## ilvH Acetolactate synthase small subunit, Pseudomonas putida [Q88DY9]

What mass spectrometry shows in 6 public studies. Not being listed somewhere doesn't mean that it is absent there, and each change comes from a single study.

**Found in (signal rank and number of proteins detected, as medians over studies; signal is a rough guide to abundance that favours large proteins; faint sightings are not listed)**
cultured cells	no. 380 of 2600 (5 studies, 250 to 650)

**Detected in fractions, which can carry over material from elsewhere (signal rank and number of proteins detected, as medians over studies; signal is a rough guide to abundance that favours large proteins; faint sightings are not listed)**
cultured cells, membranes	no. 520 of 2400 (1 study)

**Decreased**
Pseudomonas putida KT2440 CRISPRi strains engineered for isoprenol production | CRISPRi PP_0368+PP_0812+PP_0815+PP_2136 vs control strain | 1.5-fold (n=3)
Pseudomonas putida KT2440 CRISPRi strains engineered for isoprenol production | CRISPRi PP_0812+PP_0813+PP_1317 vs control strain | 1.6-fold (n=3)
Pseudomonas putida KT2440 CRISPRi strains engineered for isoprenol production | CRISPRi PP_0812+PP_0813+PP_4189 vs control strain | 1.8-fold (n=3)
Pseudomonas putida KT2440 CRISPRi strains engineered for isoprenol production | CRISPRi PP_0812+PP_0815+PP_4189 vs control strain | 1.7-fold (n=3)